## Proteins co-purifying with FLAG-tagged ERCC1 from etoposide-treated human MDA-MB-231 breast cancer cells

FLAG-tagged ERCC1 was purified from MDA-MB-231 breast cancer cells treated with the topoisomerase II poison etoposide and compared with control anti-FLAG pull-downs from cells given the same drug. ERCC1 forms a heterodimer with the endonuclease XPF (ERCC4) that cuts DNA on the 5' side of lesions in nucleotide excision repair and also acts in interstrand crosslink and double-strand break repair.

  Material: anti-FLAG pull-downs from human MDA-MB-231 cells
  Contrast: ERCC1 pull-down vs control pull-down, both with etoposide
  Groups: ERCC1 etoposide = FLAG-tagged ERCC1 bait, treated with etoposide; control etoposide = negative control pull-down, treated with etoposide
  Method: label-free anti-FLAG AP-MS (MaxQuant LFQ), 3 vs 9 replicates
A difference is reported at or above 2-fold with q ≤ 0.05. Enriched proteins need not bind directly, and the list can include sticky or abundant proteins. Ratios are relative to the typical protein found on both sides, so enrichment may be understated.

Of 491 proteins compared, 2 were enriched.

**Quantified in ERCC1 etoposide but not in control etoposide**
ERCC1: 3/3 replicates; ERCC4: 3/3 replicates.

Besides the bait, XPF (ERCC4) was recovered, consistent with the stable ERCC1–XPF heterodimer.